Title: Poly [ADP-ribose] polymerase 1 (PARP1), Gallus gallus

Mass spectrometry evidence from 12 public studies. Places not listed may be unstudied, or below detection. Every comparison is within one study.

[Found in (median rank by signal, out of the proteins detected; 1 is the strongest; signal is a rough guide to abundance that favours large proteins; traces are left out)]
* bursa of Fabricius (Gallus gallus with Reticuloendotheliosis virus) | #35 of 5600 (1 study)
* DT40 cells | #200 of 5100 (2 studies, 170 to 230)
* midbrain | #300 of 5800 (1 study)
* chondrogenic micromass culture | #360 of 5900 (1 study)
* embryonic fibroblasts | #360 of 2300 (1 study)
* liver | #1100 of 3300 (2 studies, 730 to 1400)
* brain | #1600 of 6300 (1 study)

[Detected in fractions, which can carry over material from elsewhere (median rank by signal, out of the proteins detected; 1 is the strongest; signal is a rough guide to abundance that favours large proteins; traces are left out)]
* DT40 cells, chromatin | #85 of 4200 (1 study)
* cultured cells, chromosome scaffold | #32 of 200 (2 studies, 14 to 50)

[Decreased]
* chondrogenic micromass cultures from chicken embryonic limb bud chondroprogenitor cells; day 15 vs day 1 of chondrogenic culture: 2.1x (n=3)

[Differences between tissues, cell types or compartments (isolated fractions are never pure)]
* Gallus gallus embryo cells; migrasomes (collagen) vs cell body: 1.6x lower (n=3)